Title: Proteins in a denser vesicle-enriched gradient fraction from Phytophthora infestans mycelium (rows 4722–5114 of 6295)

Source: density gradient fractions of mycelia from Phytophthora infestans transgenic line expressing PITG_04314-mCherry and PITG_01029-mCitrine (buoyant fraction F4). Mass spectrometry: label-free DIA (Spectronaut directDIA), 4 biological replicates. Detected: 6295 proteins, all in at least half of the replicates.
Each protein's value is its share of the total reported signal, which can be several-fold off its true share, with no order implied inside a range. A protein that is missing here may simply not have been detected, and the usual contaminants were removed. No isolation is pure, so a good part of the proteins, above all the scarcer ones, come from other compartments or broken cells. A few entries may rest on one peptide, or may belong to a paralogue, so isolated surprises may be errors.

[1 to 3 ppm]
- PITG_00047 – conserved hypothetical protein
- PITG_00051 – DNA-directed RNA polymerase III subunit RPC6, putative
- PITG_00077 – ubiquitin-specific protease, putative
- PITG_00134 – COP9 signalosome complex subunit 3, putative
- PITG_00204 – kinesin heavy chain, putative
- PITG_00214 – conserved hypothetical protein
- PITG_00225 – sialin-like protein
- PITG_00228 – Amino Acid-Polyamine-Organocation (APC) Family
- PITG_00275 – Iron(III)-zinc(II) purple acid phosphatase, putative
- PITG_00338 – conserved hypothetical protein
- PITG_00353 – metallophosphoesterase 1, putative
- PITG_00418 – conserved hypothetical protein
- PITG_00475 – conserved hypothetical protein
- PITG_00516 – conserved hypothetical protein
- PITG_00524 – conserved hypothetical protein
- PITG_00636 – urease, putative
- PITG_00661 – deoxyhypusine synthase, putative
- PITG_00708 – thioredoxin, putative
- PITG_00878 – 2OG-Fe(II) oxygenase superfamily protein
- PITG_00894 – carbohydrate-binding protein, putative
- PITG_00939 – conserved hypothetical protein
- PITG_00940 – pre-mRNA polyadenylation factor, putative
- PITG_00957 – NPP1-like protein
- PITG_00999 – protein kinase, putative
- PITG_01097 – conserved hypothetical protein
- PITG_01101 – aquaporin, putative
- PITG_01108 – conserved hypothetical protein
- PITG_01123 – conserved hypothetical protein
- PITG_01174 – conserved hypothetical protein
- PITG_01229 – conserved hypothetical protein
- PITG_01267 – glycoside hydrolase, putative
- PITG_01286 – hypothetical protein
- PITG_01404 – conserved hypothetical protein
- PITG_01431 – glycoside hydrolase, putative
- PITG_01438 – conserved hypothetical protein
- PITG_01524 – RING-box protein 1
- PITG_01525 – conserved hypothetical protein
- PITG_01640 – conserved hypothetical protein
- PITG_01652 – conserved hypothetical protein
- PITG_01653 – GPI-anchored wall transfer protein 1, putative
- PITG_01720 – conserved hypothetical protein
- PITG_01781 – heterogeneous nuclear ribonucleoprotein A1, putative
- PITG_01849 – dual specificity phosphatase, putative
- PITG_01850 – kinesin-like protein
- PITG_01902 – conserved hypothetical protein
- PITG_01944 – conserved hypothetical protein
- PITG_02024 – conserved hypothetical protein
- PITG_02044 – conserved hypothetical protein
- PITG_02093 – pre-rRNA-processing protein ESF2
- PITG_02138 – conserved hypothetical protein
- PITG_02144 – conserved hypothetical protein
- PITG_02194 – conserved hypothetical protein
- PITG_02195 – conserved hypothetical protein
- PITG_02233 – conserved hypothetical protein
- PITG_02292 – protein phosphatase, putative
- PITG_02418 – conserved hypothetical protein
- PITG_02424 – aldo/keto reductase family
- PITG_02453 – conserved hypothetical protein
- PITG_02457 – protein kinase
- PITG_02553 – conserved hypothetical protein
- PITG_02671 – cAMP-dependent protein kinase regulatory subunit
- PITG_02679 – conserved hypothetical protein
- PITG_02716 – conserved hypothetical protein
- PITG_02764 – conserved hypothetical protein
- PITG_02910 – conserved hypothetical protein
- PITG_03040 – conserved hypothetical protein
- PITG_03085 – conserved hypothetical protein
- PITG_03097 – conserved hypothetical protein
- PITG_03103 – conserved hypothetical protein
- PITG_03114 – conserved hypothetical protein
- PITG_03145
- PITG_03163 – conserved hypothetical protein
- PITG_03272 – conserved hypothetical protein
- PITG_03276 – U4/U6.U5 tri-snRNP-associated protein, putative
- PITG_03302 – conserved hypothetical protein
- PITG_03341 – conserved hypothetical protein
- PITG_03359 – conserved hypothetical protein
- PITG_03370 – conserved hypothetical protein
- PITG_03490 – conserved hypothetical protein
- PITG_03491 – myosin-like protein
- PITG_03563 – conserved hypothetical protein
- PITG_03610 – conserved hypothetical protein
- PITG_03619 – conserved hypothetical protein
- PITG_03660 – 60S ribosomal protein L6, putative
- PITG_03678 – kynurenine-oxoglutarate transaminase, putative
- PITG_03756 – kinesin-like protein
- PITG_03844 – conserved hypothetical protein
- PITG_03943 – conserved hypothetical protein
- PITG_03944 – conserved hypothetical protein
- PITG_04149 – ATP-binding Cassette (ABC) Superfamily
- PITG_04158 – glycoside hydrolase, putative
- PITG_04179 – condensin-2 complex subunit H2, putative
- PITG_04372 – conserved hypothetical protein
- PITG_04418 – conserved hypothetical protein
- PITG_04441 – 3-isopropylmalate dehydrogenase
- PITG_04450 – Zinc (Zn2)-Iron (Fe2) Permease (ZIP) Family
- PITG_04489 – peroxisome assembly factor, putative
- PITG_04534 – vacuolar protein sorting-associated protein 28
- PITG_04575 – conserved hypothetical protein
- PITG_04579 – conserved hypothetical protein
- PITG_04614 – DNA ligase, putative
- PITG_04641 – conserved hypothetical protein
- PITG_04662 – conserved hypothetical protein
- PITG_04664 – conserved hypothetical protein
- PITG_04699 – conserved hypothetical protein
- PITG_04892 – conserved hypothetical protein
- PITG_04936 – conserved hypothetical protein
- PITG_04978 – conserved hypothetical protein
- PITG_05012 – conserved hypothetical protein
- PITG_05203 – ATP-binding Cassette (ABC) superfamily
- PITG_05217 – ATP-binding Cassette (ABC) Superfamily
- PITG_05233 – CLIP-associating protein, putative
- PITG_05239 – conserved hypothetical protein
- PITG_05274 – conserved hypothetical protein
- PITG_05294 – conserved hypothetical protein
- PITG_05357 – conserved hypothetical protein
- PITG_05379 – conserved hypothetical protein
- PITG_05446 – pyridoxal-dependent decarboxylase, putative
- PITG_05509 – conserved hypothetical protein
- PITG_05511 – Mitochondrial Carrier (MC) Family
- PITG_05603 – conserved hypothetical protein
- PITG_05644 – phosphatidylinositol-3-phosphate 5-kinase
- PITG_05653 – protein kinase, putative
- PITG_05659 – conserved hypothetical protein
- PITG_05694 – transcription elongation factor SPT4
- PITG_05748 – conserved hypothetical protein
- PITG_05846 – secreted RxLR effector peptide protein, putative
- PITG_05902 – Major Facilitator Superfamily (MFS)
- PITG_06047 – conserved hypothetical protein
- PITG_06099 – secreted RxLR effector peptide protein, putative
- PITG_06142 – copine-like protein
- PITG_06304 – conserved hypothetical protein
- PITG_06360 – conserved hypothetical protein
- PITG_06367 – conserved hypothetical protein
- PITG_06421 – DNA replication licensing factor MCM8
- PITG_06426 – conserved hypothetical protein
- PITG_06501 – conserved hypothetical protein
- PITG_06794 – putative methyltransferase METT10D
- PITG_06795 – cell division cycle protein 48
- PITG_06802 – conserved hypothetical protein
- PITG_06808 – trehalase, putative
- PITG_06834 – folate-Biopterin Transporter (FBT) family
- PITG_06848 – ribosomal RNA methyltransferase, putative
- PITG_06892 – conserved hypothetical protein
- PITG_06913 – conserved hypothetical protein
- PITG_06934 – conserved hypothetical protein
- PITG_06950 – histone H3.3
- PITG_07022 – protein kinase, putative
- PITG_07034 – myosin-like protein
- PITG_07063 – conserved hypothetical protein
- PITG_07099 – conserved hypothetical protein
- PITG_07168 – Major Facilitator Superfamily (MFS)
- PITG_07238 – conserved hypothetical protein
- PITG_07262 – conserved hypothetical protein
- PITG_07334 – carbohydrate esterase, putative
- PITG_07347 – conserved hypothetical protein
- PITG_07355 – cleavage induced hypothetical protein
- PITG_07523 – conserved hypothetical protein
- PITG_07574 – conserved hypothetical protein
- PITG_07652 – mitogen-activated protein kinase, putative
- PITG_07937 – conserved hypothetical protein
- PITG_07947 – secreted RxLR effector peptide protein, putative
- PITG_07978 – protein kinase, putative
- PITG_08040 – conserved hypothetical protein
- PITG_08070 – Crinkler (CRN) family protein
- PITG_08086 – conserved hypothetical protein
- PITG_08137 – palmitoyltransferase, putative
- PITG_08160 – conserved hypothetical protein
- PITG_08229 – conserved hypothetical protein
- PITG_08299 – conserved hypothetical protein
- PITG_08330 – conserved hypothetical protein
- PITG_08333 – conserved hypothetical protein
- PITG_08396 – conserved hypothetical protein
- PITG_08403 – conserved hypothetical protein
- PITG_08567 – conserved hypothetical protein
- PITG_08597 – conserved hypothetical protein
- PITG_08606 – conserved hypothetical protein
- PITG_08701 – conserved hypothetical protein
- PITG_08736 – conserved hypothetical protein
- PITG_08765 – RNA binding protein, putative
- PITG_08766 – demethylmenaquinone methyltransferase, putative
- PITG_08817 – conserved hypothetical protein
- PITG_08826 – conserved hypothetical protein
- PITG_08843 – mannitol dehydrogenase, putative
- PITG_08866 – mannitol dehydrogenase, putative
- PITG_08867 – mannitol dehydrogenase, putative
- PITG_08953 – double-strand-break repair protein rad21
- PITG_08968 – protein kinase, putative
- PITG_09067 – M96 mating-specific protein family
- PITG_09173 – protease inhibitor EpiC2B
- PITG_09194 – aquaporin, putative
- PITG_09278 – conserved hypothetical protein
- PITG_09477 – ATP-binding Cassette (ABC) Superfamily
- PITG_09483 – conserved hypothetical protein
- PITG_09795 – conserved hypothetical protein
- PITG_09878 – conserved hypothetical protein
- PITG_09921 – conserved hypothetical protein
- PITG_09940 – conserved hypothetical protein
- PITG_10018 – BCCIP family protein
- PITG_10196 – conserved hypothetical protein
- PITG_10387 – conserved hypothetical protein
- PITG_10444 – tRNA(Ile)-lysidine synthase, putative
- PITG_10457 – RNA-dependent RNA Polymerase1 (RDR1)
- PITG_10514 – kinesin-like protein
- PITG_10558 – conserved hypothetical protein
- PITG_10594 – conserved hypothetical protein
- PITG_10595 – delta-1-pyrroline-5-carboxylate reductase, putative
- PITG_10650 – hypothetical protein
- PITG_10830 – cyclin-dependent kinase with F-box domain, putative
- PITG_10885 – conserved hypothetical protein
- PITG_11028 – mevalonate kinase, putative
- PITG_11179 – conserved hypothetical protein
- PITG_11188 – conserved hypothetical protein
- PITG_11203 – anoctamin-like protein
- PITG_11250 – conserved hypothetical protein
- PITG_11274 – long-chain-fatty-acid-CoA ligase, putative
- PITG_11445 – sepiapterin reductase, putative
- PITG_11461 – HECT E3 ubiquitin ligase, putative
- PITG_11464 – pairing protein 2 family protein
- PITG_11521 – Zinc (Zn2)-Iron (Fe2) Permease (ZIP) Family
- PITG_11566 – conserved hypothetical protein
- PITG_11586 – conserved hypothetical protein
- PITG_11594 – ubiquitin family protein, putative
- PITG_11724 – conserved hypothetical protein
- PITG_11753 – conserved hypothetical protein
- PITG_11783 – conserved hypothetical protein
- PITG_11861 – conserved hypothetical protein
- PITG_11982 – conserved hypothetical protein
- PITG_12000 – conserved hypothetical protein
- PITG_12056 – conserved hypothetical protein
- PITG_12118 – conserved hypothetical protein
- PITG_12128 – F-box protein, putative
- PITG_12144 – serine protease family S33, putative
- PITG_12145 – serine protease family S33, putative
- PITG_12166 – twinkle protein, putative
- PITG_12224 – conserved hypothetical protein
- PITG_12297 – conserved hypothetical protein
- PITG_12304 – TATA-box-binding protein, putative
- PITG_12361 – cutinase, putative
- PITG_12465 – adenylate kinase, putative
- PITG_12480 – conserved hypothetical protein
- PITG_12482 – serine protease family S28, putative
- PITG_12587 – conserved hypothetical protein
- PITG_12760 – DNA binding protein, putative
- PITG_12798 – short chain dehydrogenase, putative
- PITG_12813 – phytanoyl-CoA dioxygenase domain-containing protein, putative
- PITG_12853 – conserved hypothetical protein
- PITG_13052 – glycoside hydrolase, putative
- PITG_13113 – conserved hypothetical protein
- PITG_13114 – elicitin-like protein
- PITG_13184 – mucolipin-like protein
- PITG_13187 – conserved hypothetical protein
- PITG_13223 – cysteine desulfurase, putative
- PITG_13225 – conserved hypothetical protein
- PITG_13273 – conserved hypothetical protein
- PITG_13329 – conserved hypothetical protein
- PITG_13334 – conserved hypothetical protein
- PITG_13340 – Folate-Biopterin Transporter (FBT) Family
- PITG_13345 – conserved hypothetical protein
- PITG_13376 – conserved hypothetical protein
- PITG_13599 – conserved hypothetical protein
- PITG_13655 – glucanase inhibitor protein, putative
- PITG_13658 – methionine aminopeptidase, putative
- PITG_13678 – conserved hypothetical protein
- PITG_13704 – crinkler (CRN) family protein, putative
- PITG_13738 – conserved hypothetical protein
- PITG_13765 – conserved hypothetical protein
- PITG_13767 – conserved hypothetical protein
- PITG_13839 – conserved hypothetical protein
- PITG_13860 – protein kinase, putative
- PITG_14043 – conserved hypothetical protein
- PITG_14044 – transcription initiation factor TFIID subunit 2, putative
- PITG_14151 – conserved hypothetical protein
- PITG_14170 – galactokinase, putative
- PITG_14223 – conserved hypothetical protein
- PITG_14237 – glycoside hydrolase, putative
- PITG_14325 – methylenetetrahydrofolate dehydrogenase
- PITG_14393 – calcium/calmodulin-dependent protein kinase, putative
- PITG_14484 – conserved hypothetical protein
- PITG_14496 – conserved hypothetical protein
- PITG_14566 – lariat debranching enzyme B
- PITG_14578 – phosducin-like protein
- PITG_14602 – conserved hypothetical protein
- PITG_14603 – carbohydrate-binding protein, putative
- PITG_14619 – conserved hypothetical protein
- PITG_14642 – GDP-L-fucose synthetase
- PITG_14768 – conserved hypothetical protein
- PITG_14812 – conserved hypothetical protein
- PITG_14915 – conserved hypothetical protein
- PITG_14922 – conserved hypothetical protein
- PITG_15016 – conserved hypothetical protein
- PITG_15079 – conserved hypothetical protein
- PITG_15251 – conserved hypothetical protein
- PITG_15509 – SNF2 family helicase/ATPase and F-box protein, putative
- PITG_15518 – conserved hypothetical protein
- PITG_15575 – splicing factor 3B subunit 4
- PITG_15630 – conserved hypothetical protein
- PITG_15738 – conserved hypothetical protein
- PITG_15762 – conserved hypothetical protein
- PITG_15872 – conserved hypothetical protein
- PITG_15882 – alpha
- PITG_16053 – conserved hypothetical protein
- PITG_16131 – conserved hypothetical protein
- PITG_16212 – conserved hypothetical protein
- PITG_16224 – conserved hypothetical protein
- PITG_16225 – HECT E3 ubiquitin ligase, putative
- PITG_16331 – conserved hypothetical protein
- PITG_16334 – conserved hypothetical protein
- PITG_16337 – ribosomal RNA methyltransferase, putative
- PITG_16338 – conserved hypothetical protein
- PITG_16352 – conserved hypothetical protein
- PITG_16429 – conserved hypothetical protein
- PITG_16439 – conserved hypothetical protein
- PITG_16468 – conserved hypothetical protein
- PITG_16723 – conserved hypothetical protein
- PITG_16735 – conserved hypothetical protein
- PITG_16791 – conserved hypothetical protein
- PITG_16810 – conserved hypothetical protein
- PITG_16917 – conserved hypothetical protein
- PITG_16967 – cleavage induced hypothetical protein
- PITG_16974 – conserved hypothetical protein
- PITG_17022 – UDP-N-acetylglucosamine-dolichyl-phosphate N-acetylglucosaminephosphotransferase, putative
- PITG_17106 – conserved hypothetical protein
- PITG_17329 – COP9 signalosome complex subunit, putative
- PITG_17367 – conserved hypothetical protein
- PITG_17388 – conserved hypothetical protein
- PITG_17395 – 5'-AMP-activated protein kinase subunit gamma, putative
- PITG_17405 – conserved hypothetical protein
- PITG_17454 – conserved hypothetical protein
- PITG_17723 – conserved hypothetical protein
- PITG_17734 – conserved hypothetical protein
- PITG_17840 – protein kinase, putative
- PITG_17863 – MtN3-like protein
- PITG_17869 – conserved hypothetical protein
- PITG_17879 – conserved hypothetical protein
- PITG_17893 – conserved hypothetical protein
- PITG_17895 – conserved hypothetical protein
- PITG_17949 – PNS1-like protein
- PITG_17950 – conserved hypothetical protein
- PITG_18028 – conserved hypothetical protein
- PITG_18075 – conserved hypothetical protein
- PITG_18258 – conserved hypothetical protein
- PITG_18288 – endoribonuclease L-PSP, putative
- PITG_18304 – conserved hypothetical protein
- PITG_18320 – conserved hypothetical protein
- PITG_18377 – adenylate kinase, putative
- PITG_18475 – conserved hypothetical protein
- PITG_18541 – conserved hypothetical protein
- PITG_18749 – conserved hypothetical protein
- PITG_18950 – conserved hypothetical protein
- PITG_19005 – conserved hypothetical protein
- PITG_19006 – conserved hypothetical protein
- PITG_19099 – elongator complex protein, putative
- PITG_19153 – conserved hypothetical protein
- PITG_19167 – conserved hypothetical protein
- PITG_19212 – tubulin/FtsZ family protein, putative
- PITG_19299 – conserved hypothetical protein
- PITG_19310 – conserved hypothetical protein
- PITG_19313 – conserved hypothetical protein
- PITG_19350 – formin-homology 2 domain-containing protein
- PITG_19418 – conserved hypothetical protein
- PITG_19428 – prephenate dehydratase, putative
- PITG_19471 – conserved hypothetical protein
- PITG_19530 – conserved hypothetical protein
- PITG_19774 – mannose-6-phosphate isomerase, putative
- PITG_19850 – conserved hypothetical protein
- PITG_19856 – conserved hypothetical protein
- PITG_19859 – conserved hypothetical protein
- PITG_20028 – Phosphatidylinositol 4-phosphate 5-kinase (PIPK-D12/GPCR-PIPK)
- PITG_20138 – conserved hypothetical protein
- PITG_20203 – Hect-domain containing peotein, putative
- PITG_20213 – guanine nucleotide-binding protein
- PITG_20249 – conserved hypothetical protein
- PITG_20272 – methylenetetrahydrofolate reductase, putative
- PITG_20370 – Amino Acid/Auxin Permease (AAAP) Family
- PITG_20414 – elicitin-like protein
- PITG_20507 – conserved hypothetical protein
- PITG_20746 – protein enhancer of rudimentary
- PITG_20747 – transcription elongation factor B polypeptide 1
- PITG_20811 – conserved hypothetical protein
- PITG_20854 – conserved hypothetical protein
- PITG_21067 – conserved hypothetical protein
- PITG_21150 – Folate-Biopterin Transporter (FBT) Family
- PITG_21223 – protein kinase
- PITG_21396 – conserved hypothetical protein
- PITG_21644 – UDP-N-acetylglucosamine transporter, putative
- PITG_22021 – HECT E3 ubiquitin ligase, putative
- PITG_22404 – conserved hypothetical protein
- PITG_22431 – conserved hypothetical protein
- PITG_22600 – conserved hypothetical protein
- PITG_22662 – cyclin-dependent kinase, putative
- PITG_23063 – Crinkler (CRN) family protein
- PITG_23158 – isocitrate dehydrogenase, putative